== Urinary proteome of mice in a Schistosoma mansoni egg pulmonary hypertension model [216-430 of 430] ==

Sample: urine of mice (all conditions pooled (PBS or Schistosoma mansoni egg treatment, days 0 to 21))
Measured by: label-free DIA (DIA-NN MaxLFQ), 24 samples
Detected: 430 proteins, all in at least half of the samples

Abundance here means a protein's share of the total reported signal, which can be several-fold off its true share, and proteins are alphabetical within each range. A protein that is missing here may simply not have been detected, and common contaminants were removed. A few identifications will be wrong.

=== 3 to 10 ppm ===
Gene	Accession	Protein
Angpt2	O35608	Angiopoietin-2
Anxa5	P48036	Annexin A5
Apoe	P08226	Apolipoprotein E
App	P12023	Amyloid-beta precursor protein
Arsb	P50429	Arylsulfatase B
Asah2	Q9JHE3	Neutral ceramidase
Atp6ap2	Q9CYN9	Renin receptor
Atraid	Q6PGD0	All-trans retinoic acid-induced differentiation factor
Axl	Q00993	Tyrosine-protein kinase receptor UFO
Bpifb9a	Q80XI7	Vomeromodulin
Ca2	P00920	Carbonic anhydrase 2
Cadm4	Q8R464	Cell adhesion molecule 4
Calm1/Calm2/Calm3	P0DP26	Calmodulin-1
Calm4	Q9JM83	Calmodulin-4
Ccn4	O54775	CCN family member 4
Cd300ld3	Q6SJQ5	CMRF35-like molecule 3
Cd48	P18181	CD48 antigen
Cdcp3	Q8BZE1	Putative DMBT1-like protein
Cdhr5	Q8VHF2	Cadherin-related family member 5
Ceacam1	P31809	Cell adhesion molecule CEACAM1
Cfh	P06909	Complement factor H
Cfp	P11680	Properdin
Col4a2	P08122	Collagen alpha-2(IV) chain
Col5a2	Q3U962	Collagen alpha-2(V) chain
Cp	Q61147	Ceruloplasmin
Creg1	O88668	Protein CREG1
Crlf2	Q8CII9	Cytokine receptor-like factor 2
Ctsl	P06797	Procathepsin L
Dag1	Q62165	Dystroglycan 1
Egfr	Q01279	Epidermal growth factor receptor
Esam	Q925F2	Endothelial cell-selective adhesion molecule
Fxyd5	P97808	FXYD domain-containing ion transport regulator 5
Gapdh	P16858	Glyceraldehyde-3-phosphate dehydrogenase
Gas1	Q01721	Growth arrest-specific protein 1
Gc	P21614	Vitamin D-binding protein
Glg1	Q61543	Golgi apparatus protein 1
Gsn	P13020	Gelsolin
Gstm1	P10649	Glutathione S-transferase Mu 1
H2bc7/H2bc14/H2bc3/…	P10853	Histone H2B type 1-F/J/L
Hgfac	Q9R098	Hepatocyte growth factor activator serine protease
Hp	Q61646	Haptoglobin
Hspa8	P63017	Heat shock cognate 71 kDa protein
Itm2b	O89051	Integral membrane protein 2B
Jam3	Q9D8B7	Junctional adhesion molecule C
Kl	O35082	Klotho
Lgmn	O89017	Legumain
Lifr	P42703	Leukemia inhibitory factor receptor
Lrrc19	Q8BZT5	Leucine-rich repeat-containing protein 19
Ltbp4	Q8K4G1	Latent-transforming growth factor beta-binding protein 4
Manba	Q8K2I4	Beta-mannosidase
Mdh1	P14152	Malate dehydrogenase, cytoplasmic
Mme	Q61391	Neprilysin
Myh4	Q5SX39	Myosin-4
Mylk	Q6PDN3	Myosin light chain kinase, smooth muscle
Naga	Q9QWR8	Alpha-N-acetylgalactosaminidase
Nectin2	P32507	Nectin-2
Nhlrc3	Q8CCH2	NHL repeat-containing protein 3
Nid1	P10493	Nidogen-1
Nid2	O88322	Nidogen-2
Pdzk1	Q9JIL4	Na(+)/H(+) exchange regulatory cofactor NHE-RF3
Pik3ip1	Q7TMJ8	Phosphoinositide-3-kinase-interacting protein 1
Pla1a	Q8VI78	Phospholipase A1 member A
Plbd2	Q3TCN2	Putative phospholipase B-like 2
Ppt1	O88531	Palmitoyl-protein thioesterase 1
Prdx1	P35700	Peroxiredoxin-1
Prnp	P04925	Major prion protein
Procr	Q64695	Endothelial protein C receptor
Rpl17	Q9CPR4	Large ribosomal subunit protein uL22
S100a9	P31725	Protein S100-A9
Scgb2b2	Q6UGQ3	Secretoglobin family 2B member 2
Scnn1a	Q61180	Epithelial sodium channel subunit alpha
Selenop	P70274	Selenoprotein P
Serpina1b	P22599	Alpha-1-antitrypsin 1-2
Shisa5	Q9D7I0	Protein shisa-5
Siae	P70665	Sialate O-acetylesterase
Slc25a3	Q8VEM8	Solute carrier family 25 member 3
Slc3a1	Q91WV7	Amino acid transporter heavy chain SLC3A1
Susd2	Q9DBX3	Sushi domain-containing protein 2
Svs6	Q64356	Seminal vesicle secretory protein 6
Tgm4	Q8BZH1	Protein-glutamine gamma-glutamyltransferase 4
Tgoln1	Q62313	Trans-Golgi network integral membrane protein 1
Tnc	Q80YX1	Tenascin
Txn	P10639	Thioredoxin
Wfdc3	Q14AE4	WAP four-disulfide core domain protein 3
Ywhaz	P63101	14-3-3 protein zeta/delta

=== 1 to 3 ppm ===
Symbol	Protein id	Description
Abracl	Q4KML4	Costars family protein ABRACL
Acan	Q61282	Aggrecan core protein
Ace2	Q8R0I0	Angiotensin-converting enzyme 2
Acp2	P24638	Lysosomal acid phosphatase
Acta2	P62737	Actin, aortic smooth muscle
Adgrf5	G5E8Q8	Adhesion G protein-coupled receptor F5
Aebp1	Q640N1	Adipocyte enhancer-binding protein 1
Aldob	Q91Y97	Fructose-bisphosphate aldolase B
Antxr1	Q9CZ52	Anthrax toxin receptor 1
Apoa1	Q00623	Apolipoprotein A-I
Apoa2	P09813	Apolipoprotein A-II
Aqp1	Q02013	Aquaporin-1
Ass1	P16460	Argininosuccinate synthase
Atp1b1	P14094	Sodium/potassium-transporting ATPase subunit beta-1
Atp6v1a	P50516	V-type proton ATPase catalytic subunit A
Bcam	Q9R069	Basal cell adhesion molecule
Bsg	P18572	Basigin
Btnl10	Q9JK39	Butyrophilin-like protein 10
C3	P01027	Complement C3
C8a	Q8K182	Complement component C8 alpha chain
Ca6	P18761	Carbonic anhydrase 6
Calb1	P12658	Calbindin
Cd200	O54901	OX-2 membrane glycoprotein
Cdh15	P33146	Cadherin-15
Chia	Q91XA9	Acidic mammalian chitinase
Clec5a	Q9R007	C-type lectin domain family 5 member A
Comp	Q9R0G6	Cartilage oligomeric matrix protein
Csf1	P07141	Macrophage colony-stimulating factor 1
Ctso	Q8BM88	Cathepsin O
Cycs	P62897	Cytochrome c, somatic
Dmp1	O55188	Dentin matrix acidic phosphoprotein 1
Dnase2	P56542	Deoxyribonuclease-2-alpha
Dpp4	P28843	Dipeptidyl peptidase 4
Eef1a1	P10126	Elongation factor 1-alpha 1
Eno1	P17182	Alpha-enolase
Epdr1	Q99M71	Mammalian ependymin-related protein 1
Ezr	P26040	Ezrin
Fam3d	P97805	Protein FAM3D
Fbn1	Q61554	Fibrillin-1
Fetub	Q9QXC1	Fetuin-B
Fgfr1	P16092	Fibroblast growth factor receptor 1
Flnc	Q8VHX6	Filamin-C
Fstl3	Q9EQC7	Follistatin-related protein 3
Furin	P23188	Furin
Fzd7	Q61090	Frizzled-7
Gdpd3	Q99LY2	Lysophospholipase D GDPD3
Gpc1	Q9QZF2	Glypican-1
Gprc5c	Q8K3J9	G-protein coupled receptor family C group 5 member C
Gpx1	P11352	Glutathione peroxidase 1
Hpn	O35453	Serine protease hepsin
Hspa5	P20029	Endoplasmic reticulum chaperone BiP
Igfbp3	P47878	Insulin-like growth factor-binding protein 3
Il1rap	Q61730	Interleukin-1 receptor accessory protein
Ist1	Q9CX00	IST1 homolog
Itfg1	Q99KW9	T-cell immunomodulatory protein
Itgb1	P09055	Integrin beta-1
Jchain	P01592	Immunoglobulin J chain
Lcn2	P11672	Neutrophil gelatinase-associated lipocalin
Ldha	P06151	L-lactate dehydrogenase A chain
Lman2	Q9DBH5	Vesicular integral-membrane protein VIP36
Lrrc66	Q8K0B3	Leucine-rich repeat-containing protein 66
Ltf	P08071	Lactotransferrin
Mt1	P02802	Metallothionein-1
Nherf1	P70441	Na(+)/H(+) exchange regulatory cofactor NHE-RF1
Ntm	Q99PJ0	Neurotrimin
Olfml3	Q8BK62	Olfactomedin-like protein 3
Pam	P97467	Peptidyl-glycine alpha-amidating monooxygenase
Pate4	Q09098	Prostate and testis expressed protein 4
Pcdh12	O55134	Protocadherin-12
Pebp1	P70296	Phosphatidylethanolamine-binding protein 1
Pgam1	Q9DBJ1	Phosphoglycerate mutase 1
Ppia	P17742	Peptidyl-prolyl cis-trans isomerase A
Prdx5	P99029	Peroxiredoxin-5, mitochondrial
Prdx6	O08709	Peroxiredoxin-6
Prom1	O54990	Prominin-1
Rnase2b	O35292	Ribonuclease 2B
Sdcbp	O08992	Syntenin-1
Sectm1a	Q921W8	Secreted and transmembrane protein 1A
Selenbp1	P17563	Methanethiol oxidase
Sema5a	Q62217	Semaphorin-5A
Serpinf2	Q61247	Alpha-2-antiplasmin
Slc12a3	P59158	Solute carrier family 12 member 3
Slc34a1	Q60825	Sodium-dependent phosphate transport protein 2A
Slurp1	Q9Z0K7	Secreted Ly-6/uPAR-related protein 1
Smpd1	Q04519	Sphingomyelin phosphodiesterase
Sord	Q64442	Sorbitol dehydrogenase
Tnfrsf11a	O35305	Tumor necrosis factor receptor superfamily member 11A
Tnfrsf1b	P25119	Tumor necrosis factor receptor superfamily member 1B
Tpi1	P17751	Triosephosphate isomerase
Tubb4b	P68372	Tubulin beta-4B chain
Txndc17	Q9CQM5	Thioredoxin domain-containing protein 17
Vdac2	Q60930	Non-selective voltage-gated ion channel VDAC2
Vstm2a	Q8R0A6	V-set and transmembrane domain-containing protein 2A

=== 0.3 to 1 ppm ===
Gene name	Protein id	Description
Akr1a1	Q9JII6	Aldo-keto reductase family 1 member A1
Bambi	Q9D0L6	BMP and activin membrane-bound inhibitor homolog
Clic1	Q9Z1Q5	Chloride intracellular channel protein 1
Col3a1	P08121	Collagen alpha-1(III) chain
Corin	Q9Z319	Atrial natriuretic peptide-converting enzyme
Cxadr	P97792	Coxsackievirus and adenovirus receptor homolog
Ddr1	Q03146	Epithelial discoidin domain-containing receptor 1
Efna1	P52793	Ephrin-A1
Enpep	P16406	Glutamyl aminopeptidase
Ephb2	P54763	Ephrin type-B receptor 2
Fstl1	Q62356	Follistatin-related protein 1
Gcnt1	Q09324	Beta-1,3-galactosyl-O-glycosyl-glycoprotein beta-1,6-N-acetylglucosaminyltransferase
Lgals1	P16045	Galectin-1
Ngfr	Q9Z0W1	Tumor necrosis factor receptor superfamily member 16
Plod2	Q9R0B9	Procollagen-lysine,2-oxoglutarate 5-dioxygenase 2
Plxdc2	Q9DC11	Plexin domain-containing protein 2
Prdx3	P20108	Thioredoxin-dependent peroxide reductase, mitochondrial
Pros1	Q08761	Vitamin K-dependent protein S
Pter	Q60866	N-acetyltaurine hydrolase
Ptgfrn	Q9WV91	Prostaglandin F2 receptor negative regulator
Ptprj	Q64455	Receptor-type tyrosine-protein phosphatase eta
Rnase1	P00683	Ribonuclease pancreatic
Rnf13	O54965	E3 ubiquitin-protein ligase RNF13
S100a1	P56565	Protein S100-A1
Sdf4	Q61112	45 kDa calcium-binding protein
Sfrp4	Q9Z1N6	Secreted frizzled-related sequence protein 4
Sorl1	O88307	Sortilin-related receptor
Sparcl1	P70663	SPARC-like protein 1
Stfa1	P35175	Stefin-1
Tgfbr1	Q64729	TGF-beta receptor type-1
Thbd	P15306	Thrombomodulin
Ywhae	P62259	14-3-3 protein epsilon

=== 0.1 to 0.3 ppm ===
Symbol	Protein id	Name
Gpc3	Q8CFZ4	Glypican-3
Klk14	Q8CGR5	Kallikrein-14
L1cam	P11627	Neural cell adhesion molecule L1
Podxl	Q9R0M4	Podocalyxin
Slc47a1	Q8K0H1	Multidrug and toxin extrusion protein 1